== Homo sapiens GARS1 (Glycine--tRNA ligase) (entries 1 to 263 of 1318) ==

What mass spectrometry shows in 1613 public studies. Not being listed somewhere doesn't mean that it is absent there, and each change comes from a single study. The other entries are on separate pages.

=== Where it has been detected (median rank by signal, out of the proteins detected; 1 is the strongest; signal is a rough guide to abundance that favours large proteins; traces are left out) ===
- NCI-H929 cells — no. 60 of 8500 (1 study)
- U1 cells (Homo sapiens with Human immunodeficiency virus 1) — no. 55 of 6400 (1 study)
- fibroblasts (Homo sapiens with human cytomegalovirus) — no. 62 of 6600 (1 study)
- coronary artery smooth muscle cells — no. 56 of 3800 (1 study)
- HFFF2 cells (Homo sapiens with Human betaherpesvirus 5) — no. 80 of 6800 (1 study)
- H4 cells — no. 76 of 5100 (1 study)
- KM12L4a cells — no. 80 of 5600 (1 study)
- RC-K8 cells — no. 97 of 7800 (1 study)
- SNU-C5 cells (Homo sapiens with Escherichia coli) — no. 110 of 9100 (1 study)
- low-grade serous ovarian cancer cells — no. 70 of 3400 (1 study)
- HFFF2 cells — no. 100 of 6700 (1 study)
- SaOS-2 cells — no. 110 of 7000 (1 study)
- SNU-C5 cells — no. 120 of 8000 (1 study)
- HFFF-TERT fibroblasts (Homo sapiens with human cytomegalovirus) — no. 100 of 5800 (1 study)
- HLE-B3 cells — no. 99 of 4600 (1 study)
- kidney tubular epithelial cells — no. 140 of 9200 (1 study)
- KMS-34 cells — no. 100 of 4700 (1 study)
- bone marrow stromal cells — no. 86 of 2800 (2 studies, 65 to 110)
- SCaBER cells — no. 120 of 5400 (1 study)
- KCNR cells — no. 150 of 8700 (1 study)
- giant cell tumor of bone cells — no. 140 of 7000 (1 study)
- MDA-MB-468 cells — no. 120 of 5600 (5 studies, 95 to 290)
- HFFF-TERT fibroblasts — no. 140 of 6900 (2 studies, 110 to 180)
- WI-38 cells — no. 86 of 2500 (1 study)
- mesenchymal stem cells — no. 120 of 4800 (4 studies, 48 to 650)
- placenta barrier model — no. 150 of 7000 (1 study)
- DKFZ-BT40 cells — no. 140 of 5600 (1 study)
- CHME3 cells — no. 110 of 3800 (1 study)
- urothelial cells (Homo sapiens with BK polyomavirus) — no. 160 of 7500 (1 study)
- HFFF-TERT fibroblasts (Homo sapiens with Vaccinia virus) — no. 160 of 6900 (2 studies, 140 to 170)
- SGBS preadipocytes — no. 97 of 2600 (1 study)
- UPMM2 cells — no. 100 of 3000 (1 study)
- mammary epithelial and breast cancer cell lines — no. 130 of 4300 (1 study)
- NCH82 cells — no. 99 of 2600 (1 study)
- urothelial cells — no. 170 of 7500 (1 study)
- COR-L24 cells — no. 180 of 8500 (1 study)
- NCI-H660 cells — no. 200 of 9500 (1 study)
- GSC456 glioblastoma stem cells — no. 170 of 7000 (1 study)
- renal proximal tubular epithelial cells — no. 180 of 7500 (1 study)
- renal proximal tubular epithelial cells (Homo sapiens with BK polyomavirus) — no. 180 of 7500 (1 study)
- CaOV3 cells — no. 150 of 5000 (1 study)
- olfactory neuroepithelial cells — no. 110 of 2900 (1 study)
- NCI-H1650 cells — no. 120 of 3300 (1 study)
- myoblasts (Homo sapiens with Zika virus) — no. 120 of 3300 (1 study)
- UPMD2 cells — no. 120 of 3200 (1 study)
- NCI-H1568 cells — no. 180 of 7200 (1 study)
- bone marrow mesenchymal stromal cells — no. 150 of 4800 (2 studies, 79 to 220)
- choroid plexus organoids — no. 170 of 6300 (1 study)
- UPMM3 cells — no. 120 of 3200 (1 study)
- luminal progenitor cells — no. 170 of 5800 (1 study)
- HCC827 cells — no. 150 of 4500 (2 studies, 120 to 170)
- WM239A cells — no. 190 of 7200 (1 study)
- 1BR3-hTERT cells — no. 190 of 7400 (1 study)
- cultured cancer cells — no. 210 of 8300 (1 study)
- Panc 10.05 cells — no. 170 of 5500 (1 study)
- naive pluripotent stem cells — no. 150 of 4300 (1 study)
- HFFF-TERT fibroblasts (Homo sapiens with Human betaherpesvirus 5) — no. 190 of 7000 (2 studies, 120 to 260)
- low-grade serous ovarian carcinoma cell lines — no. 170 of 5500 (1 study)
- bone marrow mesenchymal stem cells — no. 150 of 4000 (3 studies, 120 to 320)
- fibroblasts (Homo sapiens with Murine respirovirus) — no. 200 of 7300 (1 study)
- OCI-Ly1 cells — no. 210 of 7900 (1 study)
- MAST109 cells — no. 220 of 8700 (1 study)
- Hep3B2.1-7 cells — no. 190 of 6600 (1 study)
- JeKo-1 cells — no. 180 of 5500 (1 study)
- K029A cells — no. 190 of 6600 (1 study)
- LS180 cells — no. 250 of 11000 (1 study)
- testis — no. 150 of 3900 (2 studies)
- osteoblasts — no. 210 of 7100 (1 study)
- valve interstitial cells — no. 220 of 7600 (1 study)
- HepAD38 cells — no. 170 of 4400 (1 study)
- 92-1 cells — no. 140 of 2900 (1 study)
- bone marrow stromal stem cells — no. 150 of 3700 (1 study)
- Mast97 cells — no. 240 of 8700 (1 study)
- iPSC-derived astrocytes (Homo sapiens with JC polyomavirus) — no. 220 of 7600 (1 study)
- cancer cell lines — no. 220 of 6900 (2 studies, 190 to 240)
- PSN1 cells — no. 240 of 8900 (1 study)
- MRC-5 cells (Homo sapiens with Simian adenovirus Y25 with Severe acute respiratory syndrome coronavirus 2) — no. 200 of 5900 (1 study)
- U-937 cells — no. 180 of 4900 (7 studies, 92 to 310)
- HCA2 fibroblasts — no. 120 of 2000 (1 study)
- dental pulp stem cells — no. 180 of 4400 (1 study)
- Hs 578T cells — no. 200 of 5600 (2 studies, 84 to 320)
- U2OS cells — no. 180 of 4700 (19 studies, middle half 140 to 440)
- SCC61 cells — no. 150 of 3300 (1 study)
- Ewing sarcoma cells — no. 230 of 7300 (1 study)
- SW1990 cells — no. 230 of 7000 (1 study)
- bone marrow mesenchymal progenitor cells — no. 160 of 3500 (1 study)
- U-87 MG cells — no. 200 of 5200 (4 studies, 120 to 470)
- T2 cells — no. 190 of 4700 (1 study)
- H4 neuroglioma cells — no. 160 of 3500 (1 study)
- JJN-3 cells — no. 260 of 8400 (1 study)
- MIA PaCa-2 cells — no. 200 of 5200 (12 studies, middle half 180 to 380)
- ABC-1 cells — no. 160 of 3300 (1 study)
- osteosarcoma cells — no. 240 of 7100 (1 study)
- Tig120 fibroblasts — no. 170 of 3500 (1 study)
- MEL202 R625G-DEG cells — no. 260 of 7900 (1 study)
- A-498 cells — no. 210 of 5300 (2 studies, 150 to 280)
- MKN cells — no. 140 of 2200 (1 study)
- SW480 and SW620 cells — no. 180 of 3700 (1 study)
- WM-266-4 cells — no. 150 of 2500 (1 study)
- mesangial cells — no. 250 of 6800 (1 study)
- cytotrophoblast progenitor cells — no. 160 of 2900 (1 study)
- fibroblasts — no. 230 of 5700 (6 studies, 140 to 1200)
- LP-1 cells — no. 280 of 8100 (1 study)
- cardiac fibroblasts — no. 180 of 3200 (2 studies, 140 to 220)
- bladder cancer cell lines — no. 220 of 4900 (1 study)
- cervical squamous cell carcinoma cells — no. 250 of 6300 (1 study)
- myoblasts — no. 160 of 2700 (2 studies, 120 to 200)
- SeAx cells — no. 180 of 3500 (1 study)
- Calu-3 cells (Homo sapiens with Severe acute respiratory syndrome coronavirus 2) — no. 270 of 7400 (4 studies, 220 to 440)
- BJ-5ta cells — no. 250 of 6400 (1 study)
- skeletal muscle myotubes — no. 190 of 3400 (2 studies, 120 to 250)
- MKL-1 cells (Homo sapiens with Merkel cell polyomavirus) — no. 200 of 3900 (1 study)
- H1688 cells — no. 150 of 2200 (1 study)
- OMM2.5 cells — no. 180 of 3400 (1 study)
- A673 cells — no. 250 of 5900 (2 studies, 120 to 370)
- SK-MEL-28 cells — no. 270 of 7000 (2 studies, 210 to 320)
- pancreatic cancer cell lines — no. 190 of 3500 (1 study)
- HMy2.C1R cells — no. 280 of 7700 (1 study)
- DKFZ-BT66 cells — no. 240 of 5700 (1 study)
- 293T cells (Homo sapiens with Severe acute respiratory syndrome coronavirus 2) — no. 280 of 7600 (1 study)
- RD cells — no. 290 of 7700 (2 studies, 270 to 300)
- skin fibroblasts — no. 210 of 3900 (10 studies, middle half 120 to 340)
- GAMG cells — no. 280 of 7400 (1 study)
- head and neck squamous cell carcinoma tumor — no. 320 of 9200 (1 study)
- THP-1 macrophages (Homo sapiens with Vaccinia virus) — no. 280 of 7200 (1 study)
- OKF6/TERT1 cells — no. 220 of 4100 (1 study)
- 2102Ep cells — no. 190 of 3200 (1 study)
- pericytes — no. 270 of 6500 (1 study)
- A549 cells (Homo sapiens with Simian adenovirus Y25 with Severe acute respiratory syndrome coronavirus 2) — no. 270 of 6400 (1 study)
- intestinal epithelial cell monolayers — no. 250 of 5500 (1 study)
- N/TERT keratinocytes — no. 230 of 4700 (1 study)
- 293T cells — no. 250 of 5400 (2 studies, 220 to 280)
- NT2-D1 cells — no. 240 of 4800 (1 study)
- lymphoblastoid cells — no. 210 of 3600 (2 studies, 180 to 240)
- LNCaP-abl cells — no. 150 of 1900 (1 study)
- HEL92.1.7 cells — no. 270 of 5800 (1 study)
- NUGC cells — no. 170 of 2200 (1 study)
- A2780 cells — no. 280 of 6100 (4 studies, 85 to 630)
- MelJuSo cells — no. 250 of 5000 (2 studies, 200 to 300)
- MOLT-4 cells — no. 260 of 5600 (2 studies, 150 to 380)
- OV81.2 cells — no. 300 of 7200 (1 study)
- OPM-2 cells — no. 320 of 8100 (1 study)
- Hs68 cells — no. 120 of 1200 (1 study)
- organotypic epidermis — no. 290 of 6700 (1 study)
- hepatic stellate cells — no. 290 of 6400 (1 study)
- midbrain organoids — no. 240 of 4400 (2 studies, 140 to 350)
- PL-21 cells — no. 280 of 5700 (1 study)
- MRC-5 cells — no. 220 of 3500 (3 studies, 190 to 360)
- SNU-423 cells — no. 300 of 6600 (1 study)
- lymph node — no. 160 of 2000 (1 study)
- SW480 cells — no. 300 of 6500 (9 studies, middle half 220 to 560)
- iPSC-derived endothelial cells — no. 300 of 6700 (1 study)
- KM12SM cells — no. 300 of 6700 (1 study)
- GP2d cells — no. 290 of 6200 (1 study)
- AC16 cells (Homo sapiens with Severe acute respiratory syndrome coronavirus 2) — no. 250 of 4400 (1 study)
- circulating osteoprogenitor cells — no. 200 of 2900 (1 study)
- LNCaP cells — no. 240 of 4000 (7 studies, 130 to 680)
- Ramos cells — no. 250 of 4500 (5 studies, 140 to 300)
- KBM-7 cells — no. 330 of 7500 (1 study)
- triple-negative breast cancer cells — no. 180 of 2300 (1 study)
- MDA-MB-231-LM2 cells — no. 280 of 5600 (1 study)
- PC-3 cells — no. 290 of 5800 (10 studies, middle half 220 to 520)
- AsPC-1 cells — no. 240 of 4000 (3 studies, 67 to 250)
- meibomian gland carcinoma cells — no. 240 of 3800 (1 study)
- 1321N1 cells — no. 410 of 11000 (1 study)
- Huh7 cells (Homo sapiens with Severe acute respiratory syndrome coronavirus 2) — no. 300 of 5900 (2 studies, 210 to 390)
- hepatocyte-like cells — no. 230 of 3300 (1 study)
- bronchial epithelial cells (Homo sapiens with Severe acute respiratory syndrome-related coronavirus) — no. 290 of 5400 (1 study)
- prostate tumor orthograft (Homo sapiens with Mus musculus) — no. 220 of 3000 (1 study)
- HFF-1 cells (Homo sapiens with Human betaherpesvirus 5) — no. 280 of 5100 (1 study)
- MD55A3 cells — no. 350 of 7700 (1 study)
- MCF7 and T47D cells — no. 350 of 7400 (1 study)
- WPMY-1 cells — no. 220 of 3100 (1 study)
- DAOY cells — no. 310 of 5900 (2 studies, 290 to 330)
- RD cells (Homo sapiens with Enterovirus A71) — no. 210 of 2600 (1 study)
- aortic smooth muscle cells — no. 300 of 5300 (1 study)
- bronchial epithelial cells (Homo sapiens with Severe acute respiratory syndrome coronavirus 2) — no. 300 of 5400 (1 study)
- SiHa cells (Homo sapiens with Human papillomavirus type 16) — no. 260 of 3900 (1 study)
- Huh7 cells (Homo sapiens with MERS coronavirus) — no. 340 of 6900 (1 study)
- stem cell-derived cerebral organoids — no. 310 of 5600 (1 study)
- HaCaT cells (Homo sapiens with Human alphaherpesvirus 1) — no. 310 of 5800 (1 study)
- LNCaP AI cells — no. 340 of 6700 (1 study)
- SCC13 cells — no. 270 of 4400 (1 study)
- differentiated neural progenitor cells — no. 320 of 5900 (1 study)
- SET-2 cells — no. 320 of 5900 (1 study)
- MFM223 and MDA-MB-231 cells — no. 350 of 6900 (1 study)
- trophectoderm-like cells — no. 390 of 8600 (1 study)
- foreskin fibroblasts — no. 230 of 3000 (3 studies, 160 to 260)
- NCI-H23 cells — no. 310 of 5400 (2 studies, 150 to 460)
- BxPC-3 cells — no. 240 of 3300 (3 studies, 240 to 490)
- BJ fibroblasts — no. 210 of 2500 (1 study)
- ME-1 cells — no. 320 of 5800 (1 study)
- CD4+ CAR-T cells — no. 300 of 5100 (1 study)
- SW620 cells — no. 300 of 5000 (6 studies, 120 to 410)
- Panc-1 cells — no. 320 of 5600 (8 studies, middle half 220 to 390)
- BT40 cells — no. 290 of 4600 (1 study)
- LM2 cells — no. 370 of 7400 (1 study)
- Ewing sarcoma xenograft tumors (Homo sapiens with Mus musculus) — no. 320 of 5600 (1 study)
- imBMEP-A cells — no. 260 of 3500 (1 study)
- patient-derived tumoroids — no. 350 of 6600 (1 study)
- KG-1 cells — no. 340 of 6000 (1 study)
- SD-1 cells — no. 330 of 5700 (1 study)
- RH36 cells — no. 280 of 4300 (1 study)
- metastatic pancreatic ductal adenocarcinoma tumor — no. 360 of 7000 (1 study)
- TIG-3 cells — no. 360 of 6700 (1 study)
- BT-549 cells — no. 340 of 5900 (4 studies, 75 to 480)
- pancreatic stellate cells — no. 220 of 2600 (2 studies, 180 to 270)
- A375 cells — no. 330 of 5600 (16 studies, middle half 240 to 420)
- 3D bone model — no. 260 of 3300 (1 study)
- T cells — no. 270 of 3700 (7 studies, 190 to 850)
- embryonic stem cells — no. 370 of 7100 (6 studies, 280 to 760)
- ChiPS4 cells — no. 280 of 3900 (1 study)
- pancreatic neuroendocrine neoplasm — no. 370 of 7000 (1 study)
- 786-O cells — no. 190 of 1900 (2 studies, 180 to 210)
- OSU-CLL cells — no. 130 of 840 (1 study)
- ACH-3P cells — no. 230 of 2600 (1 study)
- SUIT-2.028 cells — no. 190 of 1700 (1 study)
- K562 cells — no. 340 of 5700 (22 studies, middle half 280 to 390)
- dermal lymphatic endothelial cells — no. 310 of 4600 (1 study)
- SK-HEP-1 cells — no. 270 of 3600 (1 study)
- MM.1S cells — no. 340 of 5600 (8 studies, middle half 210 to 600)
- SQ20B cells — no. 260 of 3200 (1 study)
- pericytes (Homo sapiens with Human immunodeficiency virus 1 with Severe acute respiratory syndrome coronavirus 2) — no. 360 of 6500 (1 study)
- RKO cells — no. 310 of 4700 (8 studies, middle half 270 to 410)
- A549-hACE2 cells (Homo sapiens with Severe acute respiratory syndrome coronavirus 2) — no. 370 of 6700 (1 study)
- Kasumi-1 cells — no. 310 of 4500 (3 studies, 230 to 350)
- UMRC-2 cells — no. 220 of 2400 (1 study)
- SIG-M5 cells — no. 350 of 5800 (1 study)
- cancer-associated fibroblasts — no. 380 of 6700 (2 studies, 77 to 680)
- OE19 cells — no. 260 of 3200 (1 study)
- SW1710 cells — no. 230 of 2500 (1 study)
- gastric cancer cell lines — no. 400 of 7500 (1 study)
- cortical organoids — no. 320 of 4800 (5 studies, 170 to 670)
- THP-1 cells (Homo sapiens with Semliki Forest virus) — no. 330 of 4900 (1 study)
- proximal tubular epithelial cells — no. 380 of 6400 (1 study)
- SNU-475 cells — no. 150 of 1000 (1 study)
- LUHMES cells — no. 320 of 4700 (2 studies, 97 to 550)
- lentoid bodies — no. 440 of 8700 (1 study)
- DLD-1 cells — no. 290 of 3800 (9 studies, middle half 220 to 500)
- pleura — no. 350 of 5500 (1 study)
- Huh7 cells (Homo sapiens with SARS coronavirus) — no. 380 of 6500 (1 study)
- induced pluripotent stem cells — no. 400 of 7000 (20 studies, middle half 340 to 570)
- pericytes (Homo sapiens with Severe acute respiratory syndrome coronavirus 2) — no. 380 of 6500 (1 study)
- KM12C cells — no. 390 of 6800 (1 study)
- PLB-985 cells — no. 370 of 5900 (1 study)
- IMR-32 cells — no. 270 of 3200 (1 study)
- HCT116 cells — no. 340 of 4900 (33 studies, middle half 210 to 420)
- SW48 cells — no. 280 of 3400 (1 study)
- bronchial epithelial cells — no. 300 of 3700 (3 studies, 220 to 930)
- LS1034 cells — no. 430 of 7900 (1 study)
- SK-N-BE(2) cells — no. 400 of 6600 (2 studies, 340 to 460)
- NB1 cells — no. 450 of 8300 (2 studies, 380 to 520)
- epithelial cells — no. 260 of 2900 (1 study)
- RPMI-8226 cells — no. 340 of 4900 (3 studies, 120 to 760)
- iPSC-derived cardiac cells — no. 410 of 6800 (1 study)
- HFF-1 cells (Homo sapiens with Monkeypox virus) — no. 270 of 3000 (1 study)
- A549-hACE2 cells — no. 410 of 6700 (1 study)
- MEG-01 cells — no. 420 of 7300 (2 studies, 350 to 500)
- HEL cells — no. 370 of 5500 (1 study)
- HFF-1 cells — no. 340 of 4700 (4 studies, 270 to 620)
- UT-7 cells — no. 380 of 5900 (1 study)
- dermal microvascular endothelial cells — no. 410 of 6700 (2 studies, 280 to 540)
- internal thoracic artery endothelial cells — no. 280 of 3000 (1 study)